PSMC2 – Proteasome 26S subunit, ATPase 2 in Canis lupus

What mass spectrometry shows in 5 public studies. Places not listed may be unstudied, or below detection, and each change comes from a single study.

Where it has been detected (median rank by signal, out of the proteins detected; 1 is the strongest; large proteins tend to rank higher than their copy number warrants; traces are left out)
* mammary tumor  rank 380 of 2000 (1 study)
* endothelial colony-forming cells  rank 820 of 7200 (1 study)

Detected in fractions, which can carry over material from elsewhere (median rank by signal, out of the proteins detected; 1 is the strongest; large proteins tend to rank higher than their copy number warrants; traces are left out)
* dog uterine stromal cells, extracellular vesicles  rank 320 of 2200 (1 study)
* jejunum, mucus  rank 770 of 3500 (1 study)
* duodenum, mucus  rank 840 of 3300 (1 study)
* distal colon, mucus  rank 950 of 3600 (1 study)

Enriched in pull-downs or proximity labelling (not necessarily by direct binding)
* streptavidin pull-downs from canine MDCK cells stably expressing OSBP-TurboID-HA vs streptavidin pull-downs from wild-type canine MDCK cells without TurboID; OSBP-TurboID vs wild-type cells without TurboID: 5.3× (n=3)